**CUL3 – Cullin-3 in Homo sapiens (entries 1 to 228 of 913)**

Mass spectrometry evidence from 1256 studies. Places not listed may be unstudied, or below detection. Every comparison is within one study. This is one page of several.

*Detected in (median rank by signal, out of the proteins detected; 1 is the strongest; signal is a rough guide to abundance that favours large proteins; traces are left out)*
• skull bone marrow | rank 100 of 4300 (1 study)
• vertebra bone marrow | rank 130 of 5400 (1 study)
• pelvis bone marrow | rank 140 of 5500 (1 study)
• pelvis | rank 180 of 5400 (1 study)
• vertebra | rank 220 of 5700 (1 study)
• iPSC-derived neuronal cells | rank 310 of 7600 (1 study)
• OCI-Ly1 cells | rank 360 of 7900 (1 study)
• embryoid bodies | rank 350 of 7200 (1 study)
• iPSC-derived neural cells | rank 390 of 8300 (1 study)
• inner limiting membrane | rank 130 of 670 (1 study)
• stem cell-derived islets | rank 350 of 4700 (1 study)
• mammary epithelial and breast cancer cell lines | rank 360 of 4300 (1 study)
• A549 cells (Homo sapiens with Influenza B virus) | rank 400 of 5300 (1 study)
• MCF7 and T47D cells | rank 480 of 7400 (1 study)
• testis | rank 360 of 3900 (2 studies, 180 to 540)
• mammary xenograft tumor (Homo sapiens with Mus musculus) | rank 540 of 8100 (1 study)
• A549 cells (Homo sapiens with Simian adenovirus Y25 with Severe acute respiratory syndrome coronavirus 2) | rank 490 of 6400 (1 study)
• K029A cells | rank 500 of 6600 (1 study)
• perirhinal cortex | rank 430 of 4900 (1 study)
• cortical organoids | rank 440 of 4900 (4 studies, 360 to 710)
• GSC456 glioblastoma stem cells | rank 520 of 7000 (1 study)
• SNU-C5 cells (Homo sapiens with Escherichia coli) | rank 610 of 9100 (1 study)
• entorhinal cortex | rank 450 of 4800 (1 study)
• osteosarcoma cells | rank 550 of 7100 (1 study)
• NALM-6 cells | rank 590 of 8100 (1 study)
• SNU-C5 cells | rank 610 of 8000 (1 study)
• fibroblasts (Homo sapiens with Murine respirovirus) | rank 590 of 7300 (1 study)
• CA1 region of hippocampus | rank 520 of 5300 (1 study)
• HFFF-TERT fibroblasts (Homo sapiens with human cytomegalovirus) | rank 550 of 5800 (1 study)
• synovial membrane | rank 620 of 7000 (1 study)
• osteoblasts | rank 620 of 7100 (1 study)
• giant cell tumor of bone cells | rank 630 of 7000 (1 study)
• cancer cell lines | rank 630 of 6900 (2 studies, 560 to 690)
• epiretinal membrane | rank 260 of 1200 (1 study)
• MEL202 R625G-DEG cells | rank 700 of 7900 (1 study)
• LS180 cells | rank 830 of 11000 (1 study)
• TIG-3 cells | rank 650 of 6700 (1 study)
• differentiated neural progenitor cells | rank 620 of 5900 (1 study)
• UPMD2 cells | rank 450 of 3200 (1 study)
• organotypic epidermis | rank 660 of 6700 (1 study)
• MRC-5 cells (Homo sapiens with Simian adenovirus Y25 with Severe acute respiratory syndrome coronavirus 2) | rank 630 of 5900 (1 study)
• nasal mucosa | rank 520 of 4000 (1 study)
• induced neurons | rank 650 of 5900 (5 studies, 470 to 1400)
• GP2d cells | rank 680 of 6200 (1 study)
• HFFF2 cells (Homo sapiens with Human betaherpesvirus 5) | rank 720 of 6800 (1 study)
• JJN-3 cells | rank 810 of 8400 (1 study)
• hESC-derived organoids | rank 750 of 7200 (1 study)
• A549-hACE2 cells | rank 740 of 6700 (1 study)
• iPSC-derived midbrain progenitor cells | rank 740 of 6700 (1 study)
• RC-K8 cells | rank 810 of 7800 (1 study)
• A549-hACE2 cells (Homo sapiens with Severe acute respiratory syndrome coronavirus 2) | rank 750 of 6700 (1 study)
• LS1034 cells | rank 820 of 7900 (1 study)
• NCI-H929 cells | rank 850 of 8500 (1 study)
• 1321N1 cells | rank 960 of 11000 (1 study)
• retinal pigment epithelium | rank 790 of 7100 (1 study)
• red blood cells | rank 270 of 800 (4 studies, 100 to 420)
• KBM-7 cells | rank 820 of 7500 (1 study)
• sperm | rank 480 of 2600 (9 studies, middle half 420 to 530)
• Panc 10.05 cells | rank 700 of 5500 (1 study)
• kidney tubular epithelial cells | rank 920 of 9200 (1 study)
• mesangial cells | rank 790 of 6800 (1 study)
• HFFF2 cells | rank 780 of 6700 (1 study)
• iPSC-derived neural stem cells (Homo sapiens with Dengue virus) | rank 370 of 1500 (1 study)
• peripheral blood mononuclear cells | rank 760 of 6100 (4 studies, 730 to 2400)
• HFFF-TERT fibroblasts (Homo sapiens with Human betaherpesvirus 5) | rank 820 of 7000 (2 studies, 790 to 840)
• stem cell-derived cerebral organoids | rank 730 of 5600 (1 study)
• TT cells | rank 880 of 8100 (1 study)
• 1BR3-hTERT cells | rank 850 of 7400 (1 study)
• iPSC-derived neural stem cells | rank 390 of 1500 (1 study)
• iPSC-derived retinal pigment epithelium | rank 870 of 7600 (1 study)
• HPAC cells | rank 790 of 6100 (1 study)
• LM2 cells | rank 870 of 7400 (1 study)
• SaOS-2 cells | rank 740 of 5400 (2 studies, 430 to 1100)
• BLM cells | rank 890 of 7700 (1 study)
• iPSC-derived dopaminergic neurons | rank 950 of 8800 (1 study)
• MDA-MB-231-LM2 cells | rank 770 of 5600 (1 study)
• skull | rank 670 of 4200 (2 studies, 180 to 1200)
• pleura | rank 780 of 5500 (1 study)
• double-positive cells | rank 800 of 5800 (1 study)
• ovarian clear cell carcinoma cells | rank 820 of 6100 (1 study)
• HCCLM3 cells | rank 810 of 5800 (1 study)
• medulloblastoma tumor | rank 970 of 8300 (1 study)
• 293T cells (Homo sapiens with Severe acute respiratory syndrome coronavirus 2) | rank 930 of 7600 (1 study)
• lymphoma cell lines | rank 1000 of 9100 (1 study)
• Hep3B2.1-7 cells | rank 870 of 6600 (1 study)
• neurons | rank 820 of 5800 (1 study)
• THP-1 macrophages (Homo sapiens with Vaccinia virus) | rank 920 of 7200 (1 study)
• sensorimotor cortex | rank 620 of 3200 (1 study)
• middle temporal gyrus | rank 630 of 3200 (1 study)
• fibroblasts (Homo sapiens with human cytomegalovirus) | rank 910 of 6600 (1 study)
• MDA-MB-468 cells | rank 880 of 6200 (4 studies, 680 to 1000)
• SK-MEL-147 cells | rank 1000 of 8000 (1 study)
• midbrain organoids | rank 750 of 4400 (2 studies, 660 to 840)
• CD34+ hematopoietic stem/progenitor cells | rank 950 of 7000 (1 study)
• iPSC-derived neurons | rank 940 of 6800 (6 studies, 650 to 1700)
• LNCaP AI cells | rank 940 of 6700 (1 study)
• SNU-423 cells | rank 940 of 6600 (1 study)
• lentoid bodies | rank 1100 of 8700 (1 study)
• urothelial cells | rank 1000 of 7500 (1 study)
• urothelial cells (Homo sapiens with BK polyomavirus) | rank 1000 of 7500 (1 study)
• iPSC-derived astrocytes (Homo sapiens with JC polyomavirus) | rank 1000 of 7600 (1 study)
• reticulocytes | rank 400 of 1200 (1 study)
• MOLT-4 cells | rank 890 of 5600 (2 studies, 790 to 990)
• premotor cortex | rank 730 of 3700 (1 study)
• medulloblastoma | rank 1100 of 7700 (2 studies, 940 to 1200)
• frontal lobe | rank 660 of 3000 (1 study)
• NB1 cells | rank 1100 of 8300 (2 studies, 480 to 1700)
• NCI-H1568 cells | rank 1000 of 7200 (1 study)
• HFFF-TERT fibroblasts | rank 1000 of 6900 (2 studies, 870 to 1100)
• embryonic stem cells | rank 1000 of 7200 (5 studies, 470 to 1800)
• temporal cortex | rank 850 of 4800 (2 studies, 650 to 1000)
• cultured breast cell line | rank 1000 of 6900 (1 study)
• D283 Med cells | rank 1200 of 9600 (1 study)
• UPMM2 cells | rank 670 of 3000 (1 study)
• HFFF-TERT fibroblasts (Homo sapiens with Vaccinia virus) | rank 1000 of 6900 (2 studies, 910 to 1200)
• Patu-T cells | rank 650 of 2800 (1 study)
• A549 cells (Homo sapiens with Human adenovirus C serotype 5) | rank 930 of 5600 (1 study)
• Ewing sarcoma xenograft tumors (Homo sapiens with Mus musculus) | rank 930 of 5600 (1 study)
• iPSC-derived cardioids | rank 840 of 4600 (1 study)
• blood | rank 380 of 950 (3 studies, 290 to 440)
• WM239A cells | rank 1100 of 7200 (1 study)
• KM12L4a cells | rank 950 of 5600 (1 study)
• CHME3 cells | rank 790 of 3800 (1 study)
• KCNR cells | rank 1200 of 8700 (1 study)
• B-ALL cells | rank 550 of 1800 (1 study)
• cerebral cortex | rank 950 of 5500 (5 studies, 750 to 1400)
• SW1990 cells | rank 1100 of 7000 (1 study)
• BT-474 cells | rank 990 of 5800 (4 studies, 600 to 2000)
• SCC13 cells | rank 850 of 4400 (1 study)
• C-33 A cells | rank 480 of 1400 (1 study)
• low-grade serous ovarian cancer cells | rank 760 of 3400 (1 study)
• placenta barrier model | rank 1100 of 7000 (1 study)
• NT2-D1 cells | rank 910 of 4800 (1 study)
• iPS cells | rank 760 of 3400 (5 studies, 710 to 1800)
• pancreatic neuroendocrine neoplasm | rank 1100 of 7000 (1 study)
• SK-MEL-239 cells | rank 900 of 4700 (1 study)
• Ewing sarcoma cells | rank 1100 of 7300 (1 study)
• CD4+CCR6+ T cells | rank 930 of 5000 (1 study)
• oocytes | rank 580 of 1900 (1 study)
• iPSC-derived cortical neurons | rank 990 of 5500 (2 studies, 340 to 1600)
• dorsolateral prefrontal cortex | rank 720 of 2800 (1 study)
• MUTZ-3 cells | rank 870 of 4200 (1 study)
• A673 cells | rank 1000 of 5900 (2 studies, 760 to 1300)
• Flp-In T-REx 293 cells | rank 1200 of 8300 (1 study)
• white matter | rank 690 of 2600 (5 studies, 540 to 2400)
• cerebral organoids | rank 1000 of 5400 (9 studies, middle half 780 to 1200)
• MAST109 cells | rank 1300 of 8700 (1 study)
• fibroblasts (Homo sapiens with Human betaherpesvirus 5) | rank 1200 of 6900 (1 study)
• renal proximal tubular epithelial cells (Homo sapiens with BK polyomavirus) | rank 1200 of 7500 (1 study)
• WaGa cells (Homo sapiens with Merkel cell polyomavirus) | rank 910 of 4200 (1 study)
• low-grade serous ovarian carcinoma cell lines | rank 1000 of 5500 (1 study)
• hippocampal graft (Homo sapiens with Mus musculus) | rank 1200 of 7600 (1 study)
• renal proximal tubular epithelial cells | rank 1200 of 7500 (1 study)
• UPMM3 cells | rank 800 of 3200 (1 study)
• cultured cancer cells | rank 1300 of 8300 (1 study)
• induced pluripotent stem cells | rank 1200 of 7200 (19 studies, middle half 1100 to 1500)
• ventricular zone | rank 720 of 2600 (1 study)
• bone marrow mesenchymal stem cells | rank 1100 of 5500 (2 studies, 660 to 1500)
• COR-L24 cells | rank 1300 of 8500 (1 study)
• kidney tubulointerstitium | rank 1200 of 6800 (1 study)
• ABC-1 cells | rank 830 of 3300 (1 study)
• cortical plate | rank 730 of 2600 (1 study)
• luminal progenitor cells | rank 1100 of 5800 (1 study)
• MKL-1 cells (Homo sapiens with Merkel cell polyomavirus) | rank 900 of 3900 (1 study)
• kidney cortex | rank 1100 of 6200 (1 study)
• U1 cells (Homo sapiens with Human immunodeficiency virus 1) | rank 1200 of 6400 (1 study)
• Mast97 cells | rank 1400 of 8700 (1 study)
• hippocampus | rank 950 of 4200 (3 studies, 420 to 1500)
• BT-549 cells | rank 1200 of 7000 (3 studies, 980 to 1300)
• RD cells | rank 1300 of 7700 (2 studies, 1100 to 1500)
• lymphoblastoid cells | rank 900 of 3600 (2 studies, 600 to 1200)
• Huh7 cells (Homo sapiens with SARS coronavirus) | rank 1200 of 6500 (1 study)
• HD-MB03 cells | rank 980 of 4300 (2 studies, 650 to 1300)
• dentate gyrus | rank 1000 of 4900 (1 study)
• NT2 cells | rank 1200 of 6100 (2 studies, 980 to 1400)
• telencephalic organoids | rank 1200 of 5900 (1 study)
• HaCaT cells (Homo sapiens with Human alphaherpesvirus 1) | rank 1200 of 5800 (1 study)
• T2 cells | rank 1000 of 4700 (1 study)
• neural stem cells | rank 1400 of 8400 (2 studies, 1100 to 1700)
• blood platelets | rank 870 of 3200 (3 studies, 340 to 980)
• cultured adipocytes | rank 1200 of 6000 (1 study)
• neural progenitor cells | rank 1300 of 7300 (3 studies, 850 to 1700)
• MIA PaCa-2 cells | rank 1200 of 6100 (9 studies, middle half 890 to 1900)
• 293T cells | rank 1100 of 5400 (2 studies, 930 to 1300)
• memory T cells | rank 1200 of 5500 (1 study)
• A549 cells (Homo sapiens with Influenza A virus) | rank 1300 of 7100 (4 studies, 820 to 1800)
• NCI-H23 cells | rank 1200 of 5400 (2 studies, 960 to 1300)
• TEX cells | rank 1300 of 6800 (1 study)
• mesenchymal stem cells | rank 1200 of 6300 (3 studies, 460 to 1600)
• A2780 cells | rank 1300 of 7300 (3 studies, 1200 to 2000)
• dermal microvascular endothelial cells | rank 1300 of 6700 (2 studies, 840 to 1700)
• frontal cortex | rank 940 of 3500 (6 studies, 750 to 1700)
• OKF6/TERT1 cells | rank 1000 of 4100 (1 study)
• cervical squamous cell carcinoma cells | rank 1300 of 6300 (1 study)
• ARPE-19 cells | rank 1300 of 6600 (2 studies, 1100 to 1500)
• Huh7 cells | rank 1400 of 7400 (9 studies, middle half 1200 to 2500)
• Ramos cells | rank 1100 of 4500 (5 studies, 940 to 1400)
• pancreatic duct-like organoids | rank 1200 of 5200 (2 studies, 1100 to 1200)
• pluripotent stem cell-derived neurons | rank 1000 of 4100 (1 study)
• iPSC-derived microglia | rank 1300 of 6700 (2 studies, 700 to 1900)
• Hs 578T cells | rank 1200 of 5600 (2 studies, 580 to 1800)
• skin organoid epidermis | rank 1400 of 7100 (1 study)
• skeletal muscle myotubes | rank 950 of 3400 (2 studies, 390 to 1500)
• SKOV3-IP1 cells | rank 1300 of 6300 (1 study)
• H9 embryonic stem cells | rank 1100 of 4600 (1 study)
• infected red blood cells (Plasmodium falciparum with Homo sapiens) | rank 710 of 1900 (1 study)
• pancreatic tumor | rank 1500 of 8200 (2 studies, 1100 to 1900)
• SW1463 cells | rank 1500 of 8600 (1 study)
• cerebellum | rank 1000 of 3700 (5 studies, 710 to 1600)
• chronic lymphocytic leukemia cells | rank 1000 of 3800 (3 studies, 780 to 1600)
• naive T cells | rank 1200 of 5400 (1 study)
• prefrontal cortex | rank 670 of 1600 (3 studies, 480 to 890)
• SIG-M5 cells | rank 1300 of 5800 (1 study)
• SK-OV-3 cells | rank 1200 of 4800 (3 studies, 1100 to 1700)
• bone marrow reticulocytes | rank 700 of 1700 (1 study)
• Ishikawa cells | rank 1400 of 6800 (1 study)
• heart left ventricle | rank 1200 of 5500 (3 studies, 1100 to 2000)
• bone marrow plasma cells | rank 1200 of 4900 (2 studies, 1000 to 1400)
• Flp-In 293 cells | rank 1500 of 7700 (1 study)
• foreskin fibroblasts | rank 1200 of 5100 (2 studies, 640 to 1800)
• SK-N-BE(2) cells (Homo sapiens with Human alphaherpesvirus 3) | rank 1300 of 5600 (1 study)
• brain | rank 1200 of 4900 (4 studies, 830 to 1500)
• iPSC-derived midbrain dopaminergic neurons | rank 1400 of 6800 (2 studies, 870 to 1900)
• RKO cells | rank 1300 of 5900 (7 studies, 260 to 1900)
• melanoma | rank 1500 of 7300 (3 studies, 1100 to 2100)
• A-498 cells | rank 1300 of 5300 (2 studies, 940 to 1600)
• HEL92.1.7 cells | rank 1300 of 5800 (1 study)
• high-grade glioma | rank 1200 of 4600 (1 study)